**Caenorhabditis elegans abcf-2 – ABC transporter, class F**

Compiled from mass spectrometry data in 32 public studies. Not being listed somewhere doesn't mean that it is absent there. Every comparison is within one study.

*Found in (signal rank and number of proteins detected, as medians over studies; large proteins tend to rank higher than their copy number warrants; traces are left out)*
gonad — #200 of 2500 (1 study)
young adult — #280 of 3000 (4 studies, 170 to 480)
whole animal — #490 of 4300 (5 studies, 270 to 560)
whole organism — #480 of 4100 (6 studies, 320 to 1300)
larva — #440 of 3300 (1 study)
embryo — #330 of 1900 (1 study)
L4 larva — #370 of 1700 (1 study)
whole body — #650 of 4700 (7 studies, 270 to 940)
intestine — #480 of 2100 (1 study)
whole worm — #420 of 1400 (1 study)
germline — #340 of 720 (1 study)
adult worm — #580 of 2100 (1 study)
dauer larva — #1000 of 3100 (1 study)

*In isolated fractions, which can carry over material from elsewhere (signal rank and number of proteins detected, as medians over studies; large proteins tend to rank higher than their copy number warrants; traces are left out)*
whole animal, insoluble fraction — #250 of 3900 (1 study)
whole animal, polysomes — #300 of 2900 (1 study)
whole-animal lysate, insoluble fraction — #610 of 2700 (1 study)

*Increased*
L3 larvae (exiting dauer) vs dauer larvae — whole daf-2(e1370) mutant Caenorhabditis elegans larvae — 4.5× (n=3)

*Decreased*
adult day 10 vs adult day 1 — single whole adult Caenorhabditis elegans worms — 1.9× (n=10)
adult day 5 vs adult day 1 — single whole adult Caenorhabditis elegans worms — 2.1× (n=11)
UV-B (60 mJ/cm2, 6 h) vs mock treatment — whole L1 larvae of Caenorhabditis elegans (wild type N2) — 1.7× (n=5)
UV-B (60 mJ/cm2, 6 h) vs mock treatment — whole L1 larvae of Caenorhabditis elegans lin-52(n771) mutants — 1.7× (n=5)
day 6 vs day 0, wild type — insoluble protein aggregates from Caenorhabditis elegans — 1.6× (n=3)
day 5 vs day 1 of adulthood, wild type — whole adult C. elegans worms — 2× (n=4)
day 15 vs day 1 of adulthood, wild type — whole adult C. elegans worms — 1.6× (n=4)
daf-2(e1370) vs wild type, both at day 15 of adulthood — whole adult C. elegans worms — 1.6× (n=4)
adult day 12 vs adult day 2, both control RNAi — whole adult Caenorhabditis elegans worms fed E. coli HT115 — 2× (n=5)

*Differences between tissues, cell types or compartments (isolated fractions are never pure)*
gonad vs intestine, single-worm tissue — Caenorhabditis elegans — 2.2× higher (n=6)
gonad vs intestine, tissue pooled from five worms — Caenorhabditis elegans — 1.9× higher (n=4)
gonad vs intestine — Caenorhabditis elegans — 4.8× higher (n=3)